# CELE_F40F8.1 UMP-CMP kinase, Caenorhabditis elegans

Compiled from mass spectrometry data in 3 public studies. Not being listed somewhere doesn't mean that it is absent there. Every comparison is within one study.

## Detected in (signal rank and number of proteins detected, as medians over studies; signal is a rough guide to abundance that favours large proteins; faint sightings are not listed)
  whole animal  rank 1100 of 2200 (1 study)
  young adult  rank 2200 of 5400 (1 study)
  larva  rank 1900 of 3300 (1 study)